PE 44:9

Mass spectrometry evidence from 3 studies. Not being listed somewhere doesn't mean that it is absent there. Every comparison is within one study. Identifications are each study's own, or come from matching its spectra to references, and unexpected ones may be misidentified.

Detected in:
• frontal cortex (Homo sapiens): 1 study
• cerebral cortex (Mus musculus): 1 study
• skeletal muscle (Mus musculus): 1 study
• brain (Mus musculus): 1 study
• spinal cord (Mus musculus): 1 study

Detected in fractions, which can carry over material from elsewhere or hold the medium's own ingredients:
• frontal cortex, extracellular vesicles (Homo sapiens): 1 study